SH3BGRL3 SH3 domain-binding glutamic acid-rich-like protein 3, Bos taurus

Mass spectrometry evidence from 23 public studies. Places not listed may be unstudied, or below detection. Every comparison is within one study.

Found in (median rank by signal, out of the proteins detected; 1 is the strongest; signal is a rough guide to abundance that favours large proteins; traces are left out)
* rumen wall; rank 68 of 560 (1 study)
* vitreous humor; rank 160 of 1200 (1 study)
* milk somatic cells; rank 220 of 1500 (1 study)
* myoblasts; rank 450 of 4800 (1 study)
* corpus luteum; rank 320 of 1700 (1 study)
* granulosa cells; rank 530 of 4100 (1 study)
* testis; rank 560 of 4400 (1 study)
* anterior pituitary; rank 610 of 3800 (1 study)
* liver; rank 280 of 720 (1 study)
* endometrial epithelial cells; rank 440 of 1700 (1 study)
* blastocyst; rank 530 of 2300 (1 study)
* blood serum; rank 260 of 400 (1 study)
* oocytes; rank 380 of 560 (1 study)
* cerebral cortex; rank 590 of 1200 (1 study)
* cumulus cells; rank 810 of 2100 (1 study)
* skeletal muscle; rank 630 of 940 (1 study)
* MDBK cells (Bos taurus with Caprine alphaherpesvirus 1); rank 1200 of 3100 (1 study)
* MDBK cells; rank 1300 of 3100 (1 study)
* rumen epithelium; rank 1400 of 3000 (1 study)
* kidney; rank 2100 of 5200 (1 study)
* submandibular gland; rank 1700 of 3100 (1 study)

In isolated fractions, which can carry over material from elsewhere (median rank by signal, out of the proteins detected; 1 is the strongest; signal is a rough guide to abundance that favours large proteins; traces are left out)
* ovarian cortex, decellularized extracellular matrix; rank 470 of 1900 (1 study)
* uterine fluid, extracellular vesicles; rank 550 of 2100 (1 study)
* heart, mitochondria; rank 850 of 3500 (1 study)

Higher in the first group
* conventional differentiation medium vs undifferentiated myoblasts in myoblast medium — primary bovine myoblast lines derived from skeletal muscle and expanded in culture — 3.1x (n=2)

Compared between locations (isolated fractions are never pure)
* outer cortex region 1 vs outer cortex region 2 — soluble fraction of lens cortex fiber cells from bovine lenses — 2.1x higher (n=4)